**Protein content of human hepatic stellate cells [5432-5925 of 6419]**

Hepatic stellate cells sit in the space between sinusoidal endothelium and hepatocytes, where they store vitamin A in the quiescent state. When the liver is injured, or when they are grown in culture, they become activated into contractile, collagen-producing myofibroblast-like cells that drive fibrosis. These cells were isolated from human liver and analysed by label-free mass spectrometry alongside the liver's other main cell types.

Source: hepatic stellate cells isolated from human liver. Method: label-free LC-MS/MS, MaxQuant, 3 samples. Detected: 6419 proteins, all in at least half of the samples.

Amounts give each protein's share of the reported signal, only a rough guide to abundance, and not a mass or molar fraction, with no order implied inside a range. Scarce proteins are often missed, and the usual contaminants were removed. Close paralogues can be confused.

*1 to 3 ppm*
- AAR2
- ABCA9
- ABCB1
- ABCC3
- ABHD17B
- ABHD4
- ACTN4
- ADCY6
- ADCY7
- AFF4
- AKAP10
- AKT3
- ALDH3B1
- ALG10/ALG10B
- ALG13
- ALG14
- ALS2
- AMBRA1
- ANKHD1
- ANKMY2
- ANKS1A
- ANXA10
- AP1S2
- AP4S1
- APOL6
- ARAP3
- ARB2A
- ARHGAP21
- ARHGEF5
- ARL2BP
- ARL6IP6
- ARNT
- ARPIN
- ARSK
- ASDURF
- ATG2A
- ATP8B2
- AUH
- B4GALT3
- BAG4
- BCAM
- BCCIP
- BCL2L12
- BCL3
- BOD1
- BORCS7
- BRD2
- BRD7
- BRWD1
- BTBD2
- BTN3A3
- BUD13
- C2orf49
- C5
- C6orf120
- C6orf47
- C9orf78
- CAAP1
- CACTIN
- CACUL1
- CAMK1
- CAMKK2
- CAPN7
- CARNMT1
- CASP7
- CBLB
- CBX1
- CBX6
- CCDC102A
- CCDC137
- CCDC59
- CCDC8
- CCNH
- CCNL1
- CD55
- CDC42EP2
- CDC42EP5
- CDK13
- CDK16
- CDK19/CDK8
- CDKN2B
- CDYL
- CGGBP1
- CHCHD5
- CHD1L
- CHD2
- CHKB
- CHST12
- CLN8
- CLSTN1
- COMMD1
- COPRS
- COQ5
- CPNE8
- CPXM2
- CRBN
- CRLF1
- CROCC
- CTDSP1
- CTPS2
- CTU2
- CXADR
- DAXX
- DDHD1
- DDX49
- DDX60
- DENND5A
- DGUOK
- DHPS
- DHRS9
- DHX32
- DICER1
- DIPK2A
- DLG3
- DMAC2
- DNAH17
- DNAJC2
- DOLPP1
- DPCD
- DPH1
- DSEL
- DTNA
- DUS3L
- EDEM2
- EIF4ENIF1
- ELP3
- ELP6
- EMC9
- ENPEP
- EP400
- EPHA5
- EPHB4
- ERAL1
- ERCC1
- ESPNL
- EVI5L
- EXOC6
- FADD
- FAM107B
- FAM171A1
- FAM180A
- FAM185A
- FAM83H
- FASTKD1
- FASTKD5
- FBXO3
- FBXO30
- FBXO6
- FBXO9
- FBXW5
- FCF1
- FCHSD1
- FERRY3
- FES
- FICD
- FMNL3
- FMOD
- FNBP1L
- FNBP4
- FRG1
- FTSJ1
- FXYD5
- FZD1
- GABPA
- GALE
- GALM
- GAS2L1
- GATA6
- GBA2
- GFER
- GGPS1
- GLB1L
- GLE1
- GMIP
- GNB1L
- GNL3L
- GNPDA2
- GOLGA1
- GOLGA7
- GORAB
- GPATCH8
- GPR155
- GRAMD4
- GRK2
- GRK6
- GSTM2
- GTF2H3
- GTF3C4
- H1-1
- HCK
- HERPUD1
- HIP1R
- HLA-DMA
- HLA-DMB
- HPS5
- HUS1
- IFT140
- IFT20
- IFT70A
- IL17RA
- INAFM2
- INHBA
- INIP
- INTS15
- IRAK3
- IRS2
- ISY1
- ITSN2
- IVNS1ABP
- JCHAIN
- KATNAL1
- KATNB1
- KCTD10
- KDM3B
- KIAA0319L
- KIAA0825
- KIAA1217
- KIF7
- KLHDC8B
- LCMT1
- LENG9
- LHPP
- LIN7A
- LITAF
- LPIN1
- LPIN2
- LRP8
- LRRC57
- LRRN4
- LSM8
- LTV1
- LYRM2
- LYST
- MAL2
- MAN1C1
- MAP3K6
- MAP4K3
- MAP7D3
- MAPK1IP1L
- MAPK7
- MAPKBP1
- MAST4
- MATN2
- MCUB
- MED12
- MED15
- MED18
- MED20
- MED30
- MED4
- MEF2D
- MEIS3/MEIS1/MEIS2
- METTL14
- METTL3
- METTL9
- MIB2
- MIDEAS
- MIF4GD
- MIGA2
- MKI67
- MLH1
- MNAT1
- MOCS3
- MON1A
- MORF4L1
- MRM2
- MRPL57
- MRPS21
- MSH3
- MTHFSD
- MTR
- MUL1
- MYH6
- MZT2B/MZT2A
- N4BP1
- NAA30
- NDN
- NDOR1
- NEDD1
- NEK1
- NELFCD
- NFATC1
- NFKBIE
- NFYC
- NINJ1
- NKAP
- NOSTRIN
- NRF1
- NSMCE4A
- NT5C3A
- NTN4
- NUDT18
- NUP42
- OBSL1
- ORC4
- OSBPL1A
- OTUD7B
- OXR1
- PACS2
- PARS2
- PCDHGB7/PCDHGB3/PCDHGB2/…
- PDK3
- PGLYRP2
- PGPEP1
- PHACTR2
- PHAF1
- PHF14
- PHLDA1
- PHLDA3
- PI16
- PJA2
- PLA2G7
- PLEKHJ1
- PLXNA3
- PMM1
- POLD1
- POLR1D
- POLR3C
- POP5
- PPP1R3D
- PPP2R5B
- PPWD1
- PQBP1
- PRMT3
- PRXL2C
- PSMG4
- PTAR1
- PTP4A1/PTP4A2
- PUM2
- PXK
- PYCARD
- QRICH1
- QTRT1
- R3HCC1
- RAB33A
- RACGAP1
- RASSF8
- RBM38/RBM24
- RBM47
- RBM6
- RBSN
- RCC1L
- RELL1
- REPIN1
- RHBDD1
- RHBDD2
- RHOF
- RHOQ
- RIN2
- RIOK1
- RMND5A
- RNASEH1
- RNF114
- RNF169
- RNF25
- RNF5
- RPAP1
- RPL26L1
- RPP25L
- RPS19BP1
- RPS6KA1
- RRP15
- RTF2
- SBNO1
- SCAF8
- SEPHS2
- SESN2
- SFT2D2
- SFXN2
- SH2B1
- SH3BP5L
- SHARPIN
- SIN3B
- SLC16A4
- SLC19A2
- SLC22A3
- SLC25A40
- SLC25A51/SLC25A52
- SLC26A2
- SLC35C2
- SLC35D1
- SLC37A3
- SLC38A5
- SLC39A9
- SLC48A1
- SLC4A4
- SLC7A7
- SLU7
- SMAD1
- SMAP2
- SMARCAL1
- SMG7
- SMPD2
- SNX13
- SNX30
- SP1
- SPAG7
- SPTY2D1
- SRA1
- SREBF1
- SREBF2
- SSPN
- ST7
- STK3
- STX17
- SUDS3
- SV2A
- SYF2
- SYTL4
- TACC2
- TAF10
- TAF6
- TAF6L
- TARBP1
- TARBP2
- TATDN1
- TBCEL
- TBCK
- TBP/TBPL2
- TDRD7
- TEAD3
- TECPR1
- TIMM17A
- TJAP1
- TLE3
- TLE5
- TLK2/TLK1
- TM2D3
- TMEM127
- TMEM164
- TMEM177
- TMEM38B
- TMEM53
- TMEM94
- TMUB2
- TNFAIP8
- TNRC6A
- TOE1
- TOP3B
- TOR2A
- TOR3A
- TPCN2
- TPRKB
- TRAF7
- TRAPPC14
- TRMT5
- TSEN34
- TSKU
- TSR3
- TTC39B
- TTC4
- TTC9C
- TTF2
- TTI1
- TTL
- TTPAL
- TUBGCP4
- TUBGCP5
- TXNL4A
- TYSND1
- UBA5
- UBE2A
- UBE2D4
- UBE2E3/UBE2E2/UBE2E1
- UBE2J2
- UBIAD1
- UBL7
- UBR3
- UEVLD
- UHRF2
- UNC13B
- URM1
- USP30
- VRK2
- WASHC3
- WBP1L
- WDR45
- WIPF1
- WRNIP1
- WWOX
- WWP1
- YTHDF1
- ZBTB45
- ZC3H13
- ZC3HAV1L
- ZDHHC18
- ZDHHC21
- ZDHHC9
- ZFP36L2
- ZNF346
- ZNF592
- ZNF622
- ZNF91
- ZSCAN18